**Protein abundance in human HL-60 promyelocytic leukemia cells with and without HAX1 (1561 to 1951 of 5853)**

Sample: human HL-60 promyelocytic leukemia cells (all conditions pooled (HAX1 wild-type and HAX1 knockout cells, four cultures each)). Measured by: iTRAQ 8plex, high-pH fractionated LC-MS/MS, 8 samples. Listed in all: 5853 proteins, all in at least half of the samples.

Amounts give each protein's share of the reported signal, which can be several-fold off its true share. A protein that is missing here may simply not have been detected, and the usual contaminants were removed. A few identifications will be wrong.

gene,protein name,share (ppm)
CLINT1,Clathrin interactor 1,180
PRDX3,"Thioredoxin-dependent peroxide reductase, mitochondrial",180
PSMB3,Proteasome subunit beta type-3,180
DNAJC13,DnaJ homolog subfamily C member 13,180
MRPL37,Large ribosomal subunit protein mL37,180
KIF14,Kinesin-like protein KIF14,180
NELFE,Negative elongation factor E,180
PTPN23,Tyrosine-protein phosphatase non-receptor type 23,180
THOC3,THO complex subunit 3,180
FAH,Fumarylacetoacetase,180
ATXN2,Ataxin-2,180
VPS13A,Intermembrane lipid transfer protein VPS13A,180
TIMELESS,Protein timeless homolog,180
RAB31,Ras-related protein Rab-31,180
GMIP,GEM-interacting protein,180
RPS14,Small ribosomal subunit protein uS11,180
UFD1,Ubiquitin recognition factor in ER-associated degradation protein 1,180
RPIA,Ribose-5-phosphate isomerase,180
H2AC20/H2AC18,Histone H2A type 2-C,180
SNU13,NHP2-like protein 1,180
BLM,RecQ-like DNA helicase BLM,180
URB2,Unhealthy ribosome biogenesis protein 2 homolog,180
TFAM,"Transcription factor A, mitochondrial",180
SRSF5,Serine/arginine-rich splicing factor 5,180
DNTTIP2,Deoxynucleotidyltransferase terminal-interacting protein 2,180
UBXN1,UBX domain-containing protein 1,180
RAD18,E3 ubiquitin-protein ligase RAD18,180
POLR1E,DNA-directed RNA polymerase I subunit RPA49,180
DDX31,ATP-dependent DNA helicase DDX31,170
NSDHL,"Sterol-4-alpha-carboxylate 3-dehydrogenase, decarboxylating",170
GHDC,GH3 domain-containing protein,170
M6PR,Cation-dependent mannose-6-phosphate receptor,170
LARS2,"Leucine--tRNA ligase, mitochondrial",170
ERO1A,ERO1-like protein alpha,170
MRPL39,Large ribosomal subunit protein mL39,170
CCDC22,Coiled-coil domain-containing protein 22,170
H2AZ2/H2AZ1,Histone H2A.V,170
SERPINB6,Serpin B6,170
HSPBP1,Hsp70-binding protein 1,170
PGAM5,"Serine/threonine-protein phosphatase PGAM5, mitochondrial",170
PPAN,Suppressor of SWI4 1 homolog,170
NCLN,BOS complex subunit NCLN,170
CHD8,Chromodomain-helicase-DNA-binding protein 8,170
NOL8,Nucleolar protein 8,170
NUP43,Nucleoporin Nup43,170
ATP2A3,Sarcoplasmic/endoplasmic reticulum calcium ATPase 3,170
NCOA5,Nuclear receptor coactivator 5,170
ASH2L,Set1/Ash2 histone methyltransferase complex subunit ASH2,170
TSC2,Tuberin,170
POLDIP3,Polymerase delta-interacting protein 3,170
ATG3,Ubiquitin-like-conjugating enzyme ATG3,170
POLD2,DNA polymerase delta subunit 2,170
STMN1,Stathmin,170
ARFGAP2,ADP-ribosylation factor GTPase-activating protein 2,170
CHEK2,Serine/threonine-protein kinase Chk2,170
BRD3,Bromodomain-containing protein 3,170
PYGB,"Glycogen phosphorylase, brain form",170
SRI,Sorcin,170
GGH,Gamma-glutamyl hydrolase,170
EEFSEC,Selenocysteine-specific elongation factor,170
PRRC2B,Protein PRRC2B,170
MT-CO2,Cytochrome c oxidase subunit 2,170
CYRIB,CYFIP-related Rac1 interactor B,170
CDK13,Cyclin-dependent kinase 13,170
SSBP1,"Single-stranded DNA-binding protein, mitochondrial",170
CHMP4A,Charged multivesicular body protein 4a,170
LUC7L3,Luc7-like protein 3,170
BUD31,Protein BUD31 homolog,170
TRIM33,E3 ubiquitin-protein ligase TRIM33,170
SH3KBP1,SH3 domain-containing kinase-binding protein 1,170
SNX1,Sorting nexin-1,170
ARF5,ADP-ribosylation factor 5,170
PSME2,Proteasome activator complex subunit 2,170
NAA10,N-alpha-acetyltransferase 10,170
SCCPDH,Saccharopine dehydrogenase-like oxidoreductase,170
ATP6V0A1,V-type proton ATPase 116 kDa subunit a 1,170
DCXR,L-xylulose reductase,170
EXOC1,Exocyst complex component 1,170
GTF3C2,General transcription factor 3C polypeptide 2,170
HERC2,E3 ubiquitin-protein ligase HERC2,170
UBE2N,Ubiquitin-conjugating enzyme E2 N,170
VPS33A,Vacuolar protein sorting-associated protein 33A,170
TSC22D4,TSC22 domain family protein 4,170
DDX39A,ATP-dependent RNA helicase DDX39A,170
POMP,Proteasome maturation protein,170
UBE4A,Ubiquitin conjugation factor E4 A,170
ALCAM,CD166 antigen,170
RRP9,U3 small nucleolar RNA-interacting protein 2,170
NUDT5,ADP-sugar pyrophosphatase,170
DDX41,Probable ATP-dependent RNA helicase DDX41,170
SNRPA,U1 small nuclear ribonucleoprotein A,170
NELFA,Negative elongation factor A,170
RAB3GAP1,Rab3 GTPase-activating protein catalytic subunit,170
SLC16A1,Monocarboxylate transporter 1,170
ARRB2,Beta-arrestin-2,170
UBLCP1,Ubiquitin-like domain-containing CTD phosphatase 1,170
UTP6,U3 small nucleolar RNA-associated protein 6 homolog,170
PCYOX1,Prenylcysteine oxidase 1,170
SLX9,Ribosome biogenesis protein SLX9 homolog,170
MARK2,Serine/threonine-protein kinase MARK2,170
MANF,Mesencephalic astrocyte-derived neurotrophic factor,170
HEATR3,HEAT repeat-containing protein 3,170
SEH1L,Nucleoporin SEH1,170
PCNT,Pericentrin,170
COPE,Coatomer subunit epsilon,170
GTPBP10,GTP-binding protein 10,170
PPIL4,Peptidyl-prolyl cis-trans isomerase-like 4,170
TM9SF2,Transmembrane 9 superfamily member 2,170
PSMB4,Proteasome subunit beta type-4,170
POLD3,DNA polymerase delta subunit 3,170
CASP2,Caspase-2,170
SEC24B,Protein transport protein Sec24B,170
CYCS,Cytochrome c,170
SGTA,Small glutamine-rich tetratricopeptide repeat-containing protein alpha,170
EXOC4,Exocyst complex component 4,170
SUZ12,Polycomb protein SUZ12,170
PDCD4,Programmed cell death protein 4,170
GTPBP1,GTP-binding protein 1,170
PML,Protein PML,170
CLPB,Mitochondrial disaggregase,170
RFC2,Replication factor C subunit 2,170
PMM2,Phosphomannomutase 2,170
YWHAB,14-3-3 protein beta/alpha,170
PABPN1,Polyadenylate-binding protein 2,170
DARS2,"Aspartate--tRNA ligase, mitochondrial",170
POLR1B,DNA-directed RNA polymerase I subunit RPA2,170
HMGCS1,"Hydroxymethylglutaryl-CoA synthase, cytoplasmic",170
CRYBG1,Beta/gamma crystallin domain-containing protein 1,170
HNRNPLL,Heterogeneous nuclear ribonucleoprotein L-like,170
TMF1,TATA element modulatory factor,170
COIL,Coilin,170
NIPSNAP3A,Protein NipSnap homolog 3A,170
PAM16,Mitochondrial import inner membrane translocase subunit TIM16,170
CEP131,Centrosomal protein of 131 kDa,170
OSBPL5,Oxysterol-binding protein-related protein 5,170
FKBP3,Peptidyl-prolyl cis-trans isomerase FKBP3,160
ALDH3A2,Aldehyde dehydrogenase family 3 member A2,160
KDM3B,Lysine-specific demethylase 3B,160
MTR,Methionine synthase,160
DCUN1D5,DCN1-like protein 5,160
PPP2R1B,Serine/threonine-protein phosphatase 2A 65 kDa regulatory subunit A beta isoform,160
WAPL,Wings apart-like protein homolog,160
MRC2,C-type mannose receptor 2,160
CTSC,Dipeptidyl peptidase 1,160
INCENP,Inner centromere protein,160
GNPAT,Dihydroxyacetone phosphate acyltransferase,160
GRIPAP1,GRIP1-associated protein 1,160
GTF2H4,General transcription factor IIH subunit 4,160
NUDCD1,NudC domain-containing protein 1,160
RUNX2,Runt-related transcription factor 2,160
HYPK,Huntingtin-interacting protein K,160
SLC4A1AP,Kanadaptin,160
LANCL2,LanC-like protein 2,160
ABCD3,ATP-binding cassette sub-family D member 3,160
WDR46,WD repeat-containing protein 46,160
ANAPC2,Anaphase-promoting complex subunit 2,160
KIF20B,Kinesin-like protein KIF20B,160
WWP2,NEDD4-like E3 ubiquitin-protein ligase WWP2,160
RABGGTA,Geranylgeranyl transferase type-2 subunit alpha,160
INTS10,Integrator complex subunit 10,160
NSFL1C,NSFL1 cofactor p47,160
TAF15,TATA-binding protein-associated factor 2N,160
GOLGA2,Golgin subfamily A member 2,160
VPS36,Vacuolar protein-sorting-associated protein 36,160
MLH1,DNA mismatch repair protein Mlh1,160
DMXL2,DmX-like protein 2,160
SCAF11,Protein SCAF11,160
RCOR1,REST corepressor 1,160
ANKRD17,Ankyrin repeat domain-containing protein 17,160
TUBA4A,Tubulin alpha-4A chain,160
HNRNPH2,Heterogeneous nuclear ribonucleoprotein H2,160
PSMD8,26S proteasome non-ATPase regulatory subunit 8,160
PTPN7,Tyrosine-protein phosphatase non-receptor type 7,160
DCTPP1,dCTP pyrophosphatase 1,160
RBM19,Probable RNA-binding protein 19,160
MTA1,Metastasis-associated protein MTA1,160
COX4I1,"Cytochrome c oxidase subunit 4 isoform 1, mitochondrial",160
EIF4ENIF1,Eukaryotic translation initiation factor 4E transporter,160
BCAS2,Pre-mRNA-splicing factor SPF27,160
NEMF,Ribosome quality control complex subunit NEMF,160
PRPSAP1,Phosphoribosyl pyrophosphate synthase-associated protein 1,160
MAD1L1,Mitotic spindle assembly checkpoint protein MAD1,160
RBM5,RNA-binding protein 5,160
GNL1,Guanine nucleotide-binding protein-like 1,160
PPIE,Peptidyl-prolyl cis-trans isomerase E,160
ZC3H14,Zinc finger CCCH domain-containing protein 14,160
ARID2,AT-rich interactive domain-containing protein 2,160
BABAM1,BRISC and BRCA1-A complex member 1,160
IST1,IST1 homolog,160
HGS,Hepatocyte growth factor-regulated tyrosine kinase substrate,160
ACY1,Aminoacylase-1,160
PIK3CD,"Phosphatidylinositol 4,5-bisphosphate 3-kinase catalytic subunit delta isoform",160
FKBP8,Peptidyl-prolyl cis-trans isomerase FKBP8,160
NDC80,Kinetochore protein NDC80 homolog,160
METTL3,N(6)-adenosine-methyltransferase catalytic subunit METTL3,160
MAP2K2,Dual specificity mitogen-activated protein kinase kinase 2,160
TXNDC9,Thioredoxin domain-containing protein 9,160
EDEM3,ER degradation-enhancing alpha-mannosidase-like protein 3,160
PFDN1,Prefoldin subunit 1,160
ITPA,Inosine triphosphate pyrophosphatase,160
TRAPPC8,Trafficking protein particle complex subunit 8,160
WDR82,WD repeat-containing protein 82,160
MLEC,Malectin,160
LNPEP,Leucyl-cystinyl aminopeptidase,160
GPS1,COP9 signalosome complex subunit 1,160
TK1,"Thymidine kinase, cytosolic",160
GTF2F1,General transcription factor IIF subunit 1,160
ABCC1,Multidrug resistance-associated protein 1,160
NOP14,Nucleolar protein 14,160
MGA,MAX gene-associated protein,160
CWC22,Pre-mRNA-splicing factor CWC22 homolog,160
PTGES2,Prostaglandin E synthase 2,160
VPS16,Vacuolar protein sorting-associated protein 16 homolog,160
ARID3A,AT-rich interactive domain-containing protein 3A,160
ZNF318,Zinc finger protein 318,160
PBDC1,Protein PBDC1,160
LUC7L,Putative RNA-binding protein Luc7-like 1,160
FTO,Alpha-ketoglutarate-dependent dioxygenase FTO,160
TBRG4,FAST kinase domain-containing protein 4,160
RRP7A,Ribosomal RNA-processing protein 7 homolog A,160
RPL37A,Large ribosomal subunit protein eL43,160
RASGRP2,RAS guanyl-releasing protein 2,160
PPP3CB,Serine/threonine-protein phosphatase 2B catalytic subunit beta isoform,160
GRHPR,Glyoxylate reductase/hydroxypyruvate reductase,160
EHMT2,Histone-lysine N-methyltransferase EHMT2,160
MBD3,Methyl-CpG-binding domain protein 3,160
PDAP1,28 kDa heat- and acid-stable phosphoprotein,160
CARS2,"Probable cysteine--tRNA ligase, mitochondrial",160
NDC1,Nucleoporin NDC1,160
GRPEL1,"GrpE protein homolog 1, mitochondrial",160
ATP5MG,"ATP synthase F(0) complex subunit g, mitochondrial",160
MICAL1,[F-actin]-monooxygenase MICAL1,160
ABHD10,"Palmitoyl-protein thioesterase ABHD10, mitochondrial",160
ITGA5,Integrin alpha-5,160
CISD2,CDGSH iron-sulfur domain-containing protein 2,160
CCDC124,Coiled-coil domain-containing protein 124,160
GTF3C4,General transcription factor 3C polypeptide 4,160
ANP32E,Acidic leucine-rich nuclear phosphoprotein 32 family member E,160
MCTS1,Malignant T-cell-amplified sequence 1,160
EXOSC7,Exosome complex component RRP42,160
MIPEP,Mitochondrial intermediate peptidase,160
POLR1G,DNA-directed RNA polymerase I subunit RPA34,160
ATG7,Ubiquitin-like modifier-activating enzyme ATG7,160
DERA,Deoxyribose-phosphate aldolase,160
RBM6,RNA-binding protein 6,160
GTF2E2,Transcription initiation factor IIE subunit beta,160
MRPL15,Large ribosomal subunit protein uL15m,160
MRPL1,Large ribosomal subunit protein uL1m,150
FDPS,Farnesyl pyrophosphate synthase,150
ACTR1A,Alpha-centractin,150
MAD2L1,Mitotic spindle assembly checkpoint protein MAD2A,150
FAM98B,Protein FAM98B,150
YKT6,Synaptobrevin homolog YKT6,150
APOBEC3C,DNA dC->dU-editing enzyme APOBEC-3C,150
AATF,Protein AATF,150
TBC1D5,TBC1 domain family member 5,150
TSNAX,Translin-associated protein X,150
AAAS,Aladin,150
LPCAT1,Lysophosphatidylcholine acyltransferase 1,150
PGM1,Phosphoglucomutase-1,150
RNASET2,Ribonuclease T2,150
LACTB2,Endoribonuclease LACTB2,150
PTPN1,Tyrosine-protein phosphatase non-receptor type 1,150
VAV3,Guanine nucleotide exchange factor VAV3,150
PPA2,"Inorganic pyrophosphatase 2, mitochondrial",150
NSA2,Ribosome biogenesis protein NSA2 homolog,150
TUBGCP2,Gamma-tubulin complex component 2,150
ELOB,Elongin-B,150
POLR2E,"DNA-directed RNA polymerases I, II, and III subunit RPABC1",150
RBM12B,RNA-binding protein 12B,150
PRP4K,Serine/threonine-protein kinase PRP4 homolog,150
POGZ,Pogo transposable element with ZNF domain,150
EIF4E,Eukaryotic translation initiation factor 4E,150
DDX49,Probable ATP-dependent RNA helicase DDX49,150
MRPS2,Small ribosomal subunit protein uS2m,150
PDPR,"Pyruvate dehydrogenase phosphatase regulatory subunit, mitochondrial",150
MRPL49,Large ribosomal subunit protein mL49,150
DYNLL2,"Dynein light chain 2, cytoplasmic",150
VPS18,Vacuolar protein sorting-associated protein 18 homolog,150
FAR1,Fatty acyl-CoA reductase 1,150
VBP1,Prefoldin subunit 3,150
ZCCHC8,Zinc finger CCHC domain-containing protein 8,150
EXOC3,Exocyst complex component 3,150
PLEK,Pleckstrin,150
RNF114,E3 ubiquitin-protein ligase RNF114,150
OXSR1,Serine/threonine-protein kinase OSR1,150
ANAPC7,Anaphase-promoting complex subunit 7,150
ENOPH1,Enolase-phosphatase E1,150
TANGO6,Transport and Golgi organization protein 6 homolog,150
SLC27A4,Long-chain fatty acid transport protein 4,150
RRP1,Ribosomal RNA processing protein 1 homolog A,150
WDR75,WD repeat-containing protein 75,150
RPS23,Small ribosomal subunit protein uS12,150
UTP15,U3 small nucleolar RNA-associated protein 15 homolog,150
ATP2B4,Plasma membrane calcium-transporting ATPase 4,150
THADA,tRNA (32-2'-O)-methyltransferase regulator THADA,150
TRMT112,Multifunctional methyltransferase subunit TRM112-like protein,150
PMS2,Mismatch repair endonuclease PMS2,150
RBM27,RNA-binding protein 27,150
MAP2K3,Dual specificity mitogen-activated protein kinase kinase 3,150
MRPL50,Large ribosomal subunit protein mL50,150
NCK1,SH2/SH3 adapter protein NCK1,150
FAM136A,Protein FAM136A,150
DBI,Acyl-CoA-binding protein,150
RFC3,Replication factor C subunit 3,150
HDGFL2,Hepatoma-derived growth factor-related protein 2,150
FLAD1,FAD synthase,150
GET3,ATPase GET3,150
QSOX2,Sulfhydryl oxidase 2,150
KNOP1,Lysine-rich nucleolar protein 1,150
CPD,Carboxypeptidase D,150
BCAT1,"Branched-chain-amino-acid aminotransferase, cytosolic",150
STIM1,Stromal interaction molecule 1,150
LRWD1,Leucine-rich repeat and WD repeat-containing protein 1,150
GCLC,Glutamate--cysteine ligase catalytic subunit,150
NDUFA10,"NADH dehydrogenase [ubiquinone] 1 alpha subcomplex subunit 10, mitochondrial",150
MYG1,MYG1 exonuclease,150
WASHC5,WASH complex subunit 5,150
UPF3B,Regulator of nonsense transcripts 3B,150
FABP5,Fatty acid-binding protein 5,150
SNRPE,Small nuclear ribonucleoprotein E,150
TRIM4,E3 ubiquitin-protein ligase TRIM4,150
TMED10,Transmembrane emp24 domain-containing protein 10,150
CREBBP,CREB-binding protein,150
AFDN,Afadin,150
CEP43,Centrosomal protein 43,150
PYCARD,Apoptosis-associated speck-like protein containing a CARD,150
GSR,"Glutathione reductase, mitochondrial",150
ATP6V1H,V-type proton ATPase subunit H,150
SMAD4,Mothers against decapentaplegic homolog 4,150
RBBP5,Retinoblastoma-binding protein 5,150
YME1L1,ATP-dependent zinc metalloprotease YME1L1,150
VPS29,Vacuolar protein sorting-associated protein 29,150
SF3B6,Splicing factor 3B subunit 6,150
BCR,Breakpoint cluster region protein,150
CELF1,CUGBP Elav-like family member 1,150
SUMO2,Small ubiquitin-related modifier 2,150
SMAP,Small acidic protein,150
TBL2,Transducin beta-like protein 2,150
ARF1/ARF3,ADP-ribosylation factor 1,150
NUP35,Nucleoporin NUP35,150
AKAP8,A-kinase anchor protein 8,150
TMX2,Thioredoxin-related transmembrane protein 2,150
NCOR2,Nuclear receptor corepressor 2,150
CIAPIN1,Anamorsin,150
TAF6,Transcription initiation factor TFIID subunit 6,150
PPP1R8,Nuclear inhibitor of protein phosphatase 1,150
CUX1,Homeobox protein cut-like 1,150
CHAF1B,Chromatin assembly factor 1 subunit B,150
ASPSCR1,Tether containing UBX domain for GLUT4,150
PAPSS1,Bifunctional 3'-phosphoadenosine 5'-phosphosulfate synthase 1,150
SUGP1,SURP and G-patch domain-containing protein 1,150
SEL1L,Protein sel-1 homolog 1,150
POLRMT,"DNA-directed RNA polymerase, mitochondrial",150
USP36,Ubiquitin carboxyl-terminal hydrolase 36,150
TFB2M,"Dimethyladenosine transferase 2, mitochondrial",150
DPP7,Dipeptidyl peptidase 2,150
ALDH1B1,"Aldehyde dehydrogenase X, mitochondrial",150
RPL31,Large ribosomal subunit protein eL31,150
RPRD1B,Regulation of nuclear pre-mRNA domain-containing protein 1B,150
ACAP2,"Arf-GAP with coiled-coil, ANK repeat and PH domain-containing protein 2",150
WBP2,WW domain-binding protein 2,150
COG8,Conserved oligomeric Golgi complex subunit 8,140
TGS1,Trimethylguanosine synthase,140
RBM17,Splicing factor 45,140
OGFOD1,Prolyl 3-hydroxylase OGFOD1,140
QDPR,Dihydropteridine reductase,140
MIOS,GATOR2 complex protein MIOS,140
PDXK,Pyridoxal kinase,140
RSF1,Remodeling and spacing factor 1,140
DOHH,Deoxyhypusine hydroxylase,140
DNAJB11,DnaJ homolog subfamily B member 11,140
P3H1,Prolyl 3-hydroxylase 1,140
EZH2,Histone-lysine N-methyltransferase EZH2,140
RPL27A,Large ribosomal subunit protein uL15,140
PPP4C,Serine/threonine-protein phosphatase 4 catalytic subunit,140
ARFIP1,Arfaptin-1,140
CYC1,"Cytochrome c1, heme protein, mitochondrial",140
EXOSC6,Exosome complex component MTR3,140
COG2,Conserved oligomeric Golgi complex subunit 2,140
TTC4,Tetratricopeptide repeat protein 4,140
DHPS,Deoxyhypusine synthase,140
MCCC2,"Methylcrotonoyl-CoA carboxylase beta chain, mitochondrial",140
PAFAH1B3,Platelet-activating factor acetylhydrolase IB subunit alpha1,140
TPP1,Tripeptidyl-peptidase 1,140
POLDIP2,Polymerase delta-interacting protein 2,140
GCLM,Glutamate--cysteine ligase regulatory subunit,140
HIBADH,"3-hydroxyisobutyrate dehydrogenase, mitochondrial",140
KPNA4,Importin subunit alpha-3,140
MRPL38,Large ribosomal subunit protein mL38,140
ACSL5,Long-chain-fatty-acid--CoA ligase 5,140